**Zfp217 – Zinc finger protein 217, Mus musculus [Q3U0X6]**

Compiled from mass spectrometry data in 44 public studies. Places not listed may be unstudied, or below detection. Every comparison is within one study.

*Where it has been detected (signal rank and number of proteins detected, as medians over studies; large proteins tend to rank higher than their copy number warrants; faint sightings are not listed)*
- spermatogonia	rank 820 of 4600 (1 study)
- CGR8 cells	rank 1100 of 6000 (1 study)
- mini-oocytes	rank 1300 of 6000 (1 study)
- B cells	rank 1800 of 7500 (1 study)
- testis	rank 3300 of 8600 (3 studies, 2300 to 5300)
- blood progenitor cells	rank 3300 of 8300 (1 study)
- lymph node T cells	rank 3600 of 7000 (1 study)
- CD8+ T cells	rank 3800 of 7200 (2 studies, 3100 to 4400)
- embryonic stem cells	rank 3200 of 5300 (8 studies, middle half 3000 to 3400)
- Th2 cells	rank 3900 of 7200 (2 studies, 3000 to 4800)
- ML-1 cells	rank 4000 of 7000 (1 study)
- microglia	rank 4100 of 6300 (1 study)
- pluripotent stem cells	rank 4400 of 7000 (1 study)
- T cells	rank 4200 of 6100 (1 study)
- bone marrow inflammatory monocytes	rank 4500 of 6700 (1 study)
- hepatoma cells	rank 5300 of 8600 (1 study)
- thymus	rank 5200 of 8000 (1 study)

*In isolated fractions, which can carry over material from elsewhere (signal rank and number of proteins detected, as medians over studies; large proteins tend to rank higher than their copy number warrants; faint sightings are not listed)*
- embryonic stem cells, nuclear extract	rank 920 of 3800 (1 study)
- embryonic stem cells, chromatin	rank 1200 of 5400 (2 studies, 800 to 1500)
- embryonic stem cells, nucleus	rank 1100 of 4900 (2 studies, 650 to 1600)

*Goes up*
- mouse MH22a hepatoma cells | tirapazamine-resistant subline (kept in 5 µM tirapazamine) vs parental line | 1.8x (n=3)

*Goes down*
- splenic CD23+ B cells from mice, purified and stimulated in vitro | TLR9 ligand added vs none, in wild-type B cells stimulated with anti-IgM and anti-CD40 | 1.4x (n=4)
- splenic CD23+ B cells from mice, purified and stimulated in vitro | TLR9 ligand added vs none, in Rock1 knockout B cells stimulated with anti-IgM and anti-CD40 | 1.4x (n=4)
- subcellular fractions of mouse Ba/F3 cells expressing FLT3-ITD in the juxtamembrane domain | midostaurin (100 nM, 24 h) vs untreated | 2.8x (n=3)
- mouse EPP2 pancreatic cancer cells with doxycycline-induced Cas9 | Elp3 knockout vs control, both with 50 nM rapamycin | 1.6x (n=5)
- mouse EPP2 pancreatic cancer cells with doxycycline-induced Cas9 | 50 nM rapamycin (40 h) vs DMSO in Ctu1 knockout cells | 1.8x (n=5)
- mouse EPP2 pancreatic cancer cells with doxycycline-induced Cas9 | 50 nM rapamycin (40 h) vs DMSO in Elp3 knockout cells | 1.8x (n=5)
- mouse embryonic stem cell-derived gastruloids | 72 h vs 0 h | 1.7x (n=3)
- mouse embryonic stem cell-derived gastruloids | 96 h vs 0 h | 1.7x (n=3)
- mouse embryonic stem cell-derived gastruloids | 120 h vs 0 h | 1.7x (n=3)
- cultured primary mouse mast cells | IgE and IL-4 vs untreated | 1.5x (n=4)

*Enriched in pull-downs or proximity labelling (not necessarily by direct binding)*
- anti-HA pull-downs from mouse B3 pre-B cells | HA-IKZF1 wild-type pull-down vs control cells pull-down | 45x (n=3)
- streptavidin pull-downs from mouse embryonic stem cells stably expressing BirA* fusion proteins | BirA*-LSD1 pull-down vs BirA*-NLS, before retinoic acid | 210x (n=4)
- streptavidin pull-downs from mouse embryonic stem cells stably expressing BirA* fusion proteins | BirA*-LSD1 pull-down vs BirA*-NLS, retinoic acid for 24 h | 310x (n=4)
- streptavidin pull-downs from mouse embryonic stem cells stably expressing BirA* fusion proteins | BirA*-LSD1 pull-down vs BirA*-NLS, retinoic acid for 66 h | 520x (n=4)
- anti-FLAG pull-downs from Hdac1/2 double-knockout mouse embryonic stem cells | wild-type HDAC1-Flag pull-down vs no-rescue control pull-down | quantified only in HDAC1 WT (n=4)
- immunoprecipitates from liver nuclear extracts of mice | anti-PER2 immunoprecipitation vs IgG control, wild-type extract | 4.2x (n=2)
- immunoprecipitates from liver nuclear extracts of mice | anti-PER2 immunoprecipitation from wild-type vs Per1/2 knockout extract | 3.1x (n=2)

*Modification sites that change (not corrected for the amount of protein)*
- S448 and/or S452 phosphorylation (Q3U0X6): mouse Ba/F3 pro-B cells expressing JAK2 | ruxolitinib and EPO vs EPO alone, wild-type JAK2 | 2x higher (n=4)
- S621 phosphorylation (Q3U0X6): mouse Ba/F3 pro-B cells expressing JAK2 | ruxolitinib and EPO vs EPO alone, wild-type JAK2 | 2.3x higher (n=4)
- S621 phosphorylation (Q3U0X6): mouse Ba/F3 pro-B cells expressing JAK2 V617F | MEK inhibitor vs DMSO | quantified only in MEK inhibitor (n=4)
- S621 phosphorylation (Q3U0X6): quiescent primary lung fibroblasts from mice, grown to confluence in culture | 450 mOsm/l medium vs 350 mOsm/l control, both at 37 °C | 1.6x higher (n=2)
- S621 phosphorylation (Q3U0X6): quiescent primary lung fibroblasts from mice, grown to confluence in culture | 32 °C vs 37 °C, both in 350 mOsm/l medium | 1.5x higher (n=2)
- S860 phosphorylation (Q3U0X6): mouse embryonic stem cells grown in SILAC medium | etoposide (0.5 µM, 4 h) vs untreated | 1.6x lower (n=2)